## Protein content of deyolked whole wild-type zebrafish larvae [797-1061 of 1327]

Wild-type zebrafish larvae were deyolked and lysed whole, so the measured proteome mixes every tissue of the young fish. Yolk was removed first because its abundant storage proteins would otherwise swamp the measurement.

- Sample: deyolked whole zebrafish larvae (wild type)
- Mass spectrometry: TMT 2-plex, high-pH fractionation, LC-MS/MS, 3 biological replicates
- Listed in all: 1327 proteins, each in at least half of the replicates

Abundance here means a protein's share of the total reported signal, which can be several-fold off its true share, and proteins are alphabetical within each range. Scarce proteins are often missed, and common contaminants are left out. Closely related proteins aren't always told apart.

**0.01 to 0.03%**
gene,protein_name
acadsb,Acyl-CoA dehydrogenase short/branched chain
acat1,"Acetyl-CoA acetyltransferase, mitochondrial"
actr1,"ARP1 actin-related protein 1, centractin"
aep1,Aerolysin-like protein
aimp2,Aminoacyl tRNA synthetase complex-interacting multifunctional protein 2
alyref,Aly/REF export factor
anp32b,"Acidic (leucine-rich) nuclear phosphoprotein 32 family, member B"
apex1,DNA repair nuclease APEX1
arhgdia,Rho GDP dissociation inhibitor (GDI) alpha
atad3b,"ATPase family, AAA domain-containing 3"
atp5if1a,"ATPase inhibitor A, mitochondrial"
atp5if1b,"ATPase inhibitor B, mitochondrial"
bsg,Basigin
cacna1sb,Voltage-dependent L-type calcium channel subunit alpha
cacna2d1a,"Calcium channel, voltage-dependent, alpha 2/delta subunit 1a"
calua,Calumenin-A
camk2d2,Calcium/calmodulin-dependent protein kinase type II delta 2 chain
cbx1a,Cbx1a protein
ccdc124,Coiled-coil domain-containing protein 124
ck2a1,"Casein kinase 2, alpha 1 polypeptide"
coa3a,"Cytochrome c oxidase assembly factor 3 homolog, mitochondrial"
col6a2,"Collagen, type VI, alpha 2"
cryba2b,BetaA2-2-crystallin
crygm2d5,Crystallin gamma EM2-5
crygm2d8,Crystallin gamma EM2-8
cyb5r3,NADH-cytochrome b5 reductase
cyc,Cytochrome c
dcn,Decorin
dhx9,DEAH (Asp-Glu-Ala-His) box helicase 9
dmd,Dystrophin
eif2s1a,Eif2s1l protein
erp44,Endoplasmic reticulum protein 44
etfb,Electron transfer flavoprotein subunit beta
ewsr1a,EWS RNA-binding protein 1a
fam60al,"SIN3-HDAC complex-associated factor,-like"
farsa,Phenylalanine--tRNA ligase alpha subunit
fkbp1aa,Peptidylprolyl isomerase
gatd3,"Glutamine amidotransferase-like class 1 domain-containing protein 3, mitochondrial"
gdi1,Rab GDP dissociation inhibitor
hars,Histidine--tRNA ligase
hmgb1a,High mobility group box 1a
hypk,Huntingtin-interacting protein K
icn2,Protein S100
ilf3a,Interleukin enhancer binding factor 3a
ivd,Isovaleryl-CoA dehydrogenase
lamb1a,"Laminin, beta 1a"
lmf2b,Lipase maturation factor
lrrc47,Leucine-rich repeat-containing 47
mapre1b,"Microtubule-associated protein, RP/EB family, member 1"
mars,Methionyl-tRNA synthetase
mcm6,DNA helicase
me2,Malic enzyme
metap1,Methionine aminopeptidase 1
mthfd1b,Methylenetetrahydrofolate dehydrogenase (NADP+-dependent) 1b
naa15b,"N(alpha)-acetyltransferase 15, NatA auxiliary subunit b"
nap1l1,Nap1l1 protein
ncalda/ncaldb,Neurocalcin-delta A
ndufa8,NADH dehydrogenase [ubiquinone] 1 alpha subcomplex subunit 8
ndufb4,"NADH dehydrogenase (Ubiquinone) 1 beta subcomplex, 4"
ndufc2,NADH dehydrogenase [ubiquinone] 1 subunit C2
ndufv3,NADH:ubiquinone oxidoreductase subunit V3
nid1b,Nidogen 1b
nolc1,Nucleolar and coiled-body phosphoprotein 1
nsfa,N-ethylmaleimide-sensitive factor
nucks1a,Nuclear casein kinase and cyclin-dependent kinase substrate 1
ola1,Obg-like ATPase 1
parp1,Poly [ADP-ribose] polymerase 1
pcca,"Propionyl CoA carboxylase, alpha polypeptide"
pccb,Propionyl-CoA carboxylase subunit beta
pdcd5,Programmed cell death 5
pdcd6ip,Programmed cell death 6-interacting protein
pdip5,"Protein disulfide isomerase family A, member 6"
pfdn2,Prefoldin subunit 2
pleca,Plectin a
plod1a,"Procollagen-lysine, 2-oxoglutarate 5-dioxygenase 1a"
polr2b,DNA-directed RNA polymerase subunit beta
pon3,"Paraoxonase 3, tandem duplicate 2"
prdx1,Peroxiredoxin 1
prdx4,Peroxiredoxin 4
prkar1aa,cAMP-dependent protein kinase type I-alpha regulatory subunit
prkcsh,Protein kinase C substrate 80K-H
prpf39,Pre-mRNA-processing factor 39
psmb3,Proteasome subunit beta type
puf60b,Poly(U)-binding-splicing factor PUF60-B
pygl,"Alpha-1,4 glucan phosphorylase"
rab10,"RAB10, member RAS oncogene family"
rbfox1,RNA-binding protein fox-1 homolog 1
rbm8a,RNA-binding protein 8A
rpe65a,Retinoid isomerohydrolase
rps15,Ribosomal protein S15
rps17,Ribosomal protein S17
rps23,Ribosomal protein S23
rps29,Ribosomal protein S29
rrbp1b,Ribosome binding protein 1b
sdhb,"Succinate dehydrogenase [ubiquinone] iron-sulfur subunit, mitochondrial"
sec22bb/sec22ba,Vesicle-trafficking protein SEC22b-B
sfxn1,Sideroflexin
si:ch211-236l14.3,Carnitine palmitoyltransferase 1Ab (liver)
si:dkey-202g15.6,Coronin
skp1,S-phase kinase-associated protein 1
slc1a1,Amino acid transporter
slc1a3a,Amino acid transporter
smarce1,"SWI/SNF-related, matrix-associated, actin-dependent regulator of chromatin, subfamily e, member 1"
smc4,Structural maintenance of chromosomes protein
snap25b,Synaptosomal-associated protein 25-B
spcs2,Signal peptidase complex subunit 2
srsf11,Serine/arginine-rich-splicing factor 11
stom,Stomatin
stx12,Syntaxin 12
tceb2,Elongin B
tgfbi,"Transforming growth factor, beta-induced"
tgm1l1,Transglutaminase 1-like 1
tia1,Cytotoxic granule-associated RNA binding protein 1
tkt,Tkt protein
tmed10,Tmed10 protein
tmed2,Transmembrane emp24 domain trafficking protein 2
tmed9,Tmed9 protein
tmem33,Transmembrane protein 33
txlnba,Taxilin beta a
unc45b,Protein unc-45 homolog B
uqcrh,Cytochrome b-c1 complex subunit 6
usp5,Ubiquitin carboxyl-terminal hydrolase
vamp3,Vesicle-associated membrane protein 3 (Cellubrevin)
vbp1,Prefoldin subunit 3
vcanb,Versican b
vps35,Vacuolar protein sorting-associated protein 35
xrn2,5-3 exoribonuclease
yars1,"Tyrosine--tRNA ligase, cytoplasmic"
zgc:109957,SAP domain-containing ribonucleoprotein
zgc:110289,"DNA-directed RNA polymerases I, II, and III subunit RPABC3"
zgc:158399,Ubiquitin associated protein 2b
zgc:55741,"Small glutamine-rich tetratricopeptide repeat (TPR)-containing, alpha"
zgc:86599,Zgc:86599

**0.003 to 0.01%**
symbol,description
A0A0R4IFL5,Uncharacterized protein
A0A2R8PVJ3,WD repeat domain 1
acadl,Acyl-CoA dehydrogenase long chain
aclya,ATP-citrate synthase
adrm1b,Proteasomal ubiquitin receptor ADRM1
akap12b,A kinase (PRKA) anchor protein 12b
alcama,CD166 antigen homolog A
anxa1a,Annexin
api5,Apoptosis inhibitor 5
arvcfb,"ARVCF, delta catenin family member b"
atp6v0d1,V-type proton ATPase subunit d 1
atp6v1b2,ATPase H+-transporting V1 subunit B2
bud31,Protein BUD31 homolog
cd82a,Tetraspanin
cdc42,Cell division cycle 42
chchd2,Chchd2l protein
chtopa,Chromatin target of PRMT1a
ckmt2,"Creatine kinase, mitochondrial 2b (sarcomeric)"
cox5ab,Cytochrome c oxidase subunit 5Ab
cox7a2a,Cytochrome c oxidase subunit 7A2a
cox7a2l,"Cytochrome c oxidase subunit 7A2-like, mitochondrial"
cpne3,Copine III
cpsf6,Cleavage and polyadenylation specificity factor subunit 6
crk,V-crk avian sarcoma virus CT10 oncogene homolog
crygm2d12,"Crystallin, gamma M2d12"
crygm2d13,"Crystallin, gamma M2d13"
csnk2b,Casein kinase II subunit beta
cstf2,"Cleavage stimulation factor, 3 pre-RNA, subunit 2"
ctnna1,Catenin alpha-1
dkc1,H/ACA ribonucleoprotein complex subunit DKC1
dnaja2,"DnaJ (Hsp40) homolog, subfamily A, member 2"
dynlrb1,Dynein light chain roadblock
ehd1b,EH-domain containing 1
eif2s3,Eukaryotic translation initiation factor 2 subunit 3
eif4a1b,"Eukaryotic translation initiation factor 4A, isoform 1B"
eif4bb,Eukaryotic translation initiation factor 4Bb
eif4h,Eukaryotic translation initiation factor 4h
eif5b,Eukaryotic translation initiation factor 5B
epyc,Epiphycan
ewsr1b,EWS RNA-binding protein 1b
fbln1,Fibulin-1
g3bp2b,Uncharacterized protein LOC406683
gcat,Glycine C-acetyltransferase
gng2,Guanine nucleotide-binding protein subunit gamma
got1,Aspartate aminotransferase
gstm,"Glutathione S-transferase mu, tandem duplicate 1"
hm:zeh0351,Septin 7b
hmgn3,High mobility group nucleosomal-binding domain 3
hnrnpul1,Heterogeneous nuclear ribonucleoprotein U-like 1
ist1,Increased sodium tolerance 1 homolog (yeast)
kpnb3,Karyopherin (importin) beta 3
lamb2,"Laminin, beta 2 (laminin S)"
lig3,DNA ligase
LOC559637,Synaptotagmin IIa
map2k6,Dual specificity mitogen-activated protein kinase kinase 6
mcm3,DNA helicase
mdkb,Midkine b
mesd,LRP chaperone MESD
metap2b,Methionine aminopeptidase 2
mgarpa,Si:ch211-235e9.8
mrps31,Mitochondrial ribosomal protein S31
mtdha,Metadherin a
myef2,Myelin expression factor 2
nasp,Nuclear autoantigenic sperm protein (histone-binding)
ndufa6,NADH dehydrogenase [ubiquinone] 1 alpha subcomplex subunit 6
ndufa7,NADH:ubiquinone oxidoreductase subunit A7
ndufb5,NADH dehydrogenase (Ubiquinone) 1 beta subcomplex 5
nid1a,Nidogen 1a
nme3,Nucleoside diphosphate kinase 3
ntmt1,N-terminal Xaa-Pro-Lys N-methyltransferase 1
obscnb,"Obscurin, cytoskeletal calmodulin and titin-interacting RhoGEF b"
opn1sw1,"Opsin-1, short-wave-sensitive 1"
p3h1,Prolyl 3-hydroxylase 1
pabpn1,"Poly(A)-binding protein, nuclear 1"
pc,Pyruvate carboxylase
pcna,Proliferating cell nuclear antigen
pds5b,PDS5 cohesin-associated factor B
pfn2,Profilin
pgam2,Phosphoglycerate mutase
pgk1,Phosphoglycerate kinase
por,NADPH--cytochrome P450 reductase
ppifb,Peptidyl-prolyl cis-trans isomerase
ppm1aa,"Protein phosphatase, Mg2+/Mn2+-dependent, 1Aa"
ppm1g,"Protein phosphatase, Mg2+/Mn2+-dependent, 1G"
ppp3ccb,Serine/threonine-protein phosphatase
psmb7,Proteasome subunit beta 7
psmd12,"Proteasome (Prosome, macropain) 26S subunit, non-ATPase, 12"
psmd4b,"Proteasome (Prosome, macropain) 26S subunit, non-ATPase, 4"
ptbp1b,Polypyrimidine tract binding protein 1b
ptrfb,Caveolae-associated protein 1b
rab43,ISY1-splicing factor homolog
rab5aa,"RAB5A, member RAS oncogene family"
rab7,"RAB7, member RAS oncogene family"
rpl36a,Large ribosomal subunit protein eL42
rtn4a,Reticulon
ruvbl1,RuvB-like 1
s100a10b,Protein S100
scp2b,Sterol carrier protein 2b
sec23a,Protein transport protein Sec23A
sept6,Septin 6
sf3b3,Splicing factor 3B subunit 3
si:ch211-255p10.3,
si:ch73-18b11.1,
si:dkey-108k21.21,Si:dkey-108k21.21
si:dkey-156n14.5,Si:dkey-156n14.5
si:dkeyp-66g8.1,GATA zinc finger domain-containing 2B
si:dkeyp-86f7.3,High mobility group nucleosome-binding domain 6
slc3a2b,"Solute carrier family 3 (amino acid transporter heavy chain), member 2b"
smc2,Structural maintenance of chromosomes protein
snw1,SNW domain-containing 1
srp54,Signal recognition particle subunit SRP54
srp72,Signal recognition particle subunit SRP72
stoml2,Stomatin (EPB72)-like 2
surf4l,Surf4l protein
timm8a,Mitochondrial import inner membrane translocase subunit Tim8 A
tnikb,Mitogen-activated protein kinase kinase kinase kinase 4
tnnc1b,Slow-specific troponin C
tnpo2,"Transportin 2 (Importin 3, Karyopherin beta 2b)"
tomm22,Tomm22 protein
top1mt,DNA topoisomerase I mitochondrial
tra2a,Transformer 2 alpha homolog
tubb5,Tubulin beta chain
u2af1,U2 small nuclear RNA auxiliary factor 1
vtg7,Vitellogenin 7
wu:fb95e10,Uncharacterized protein
xirp2a,Xin actin-binding repeat-containing 2a
xpo1b,"Exportin 1 (CRM1 homolog, yeast) b"
zgc:103688,Small nuclear ribonucleoprotein G
zgc:136930,
zgc:162944,Uncharacterized protein LOC569993
zgc:77517,
zgc:91999,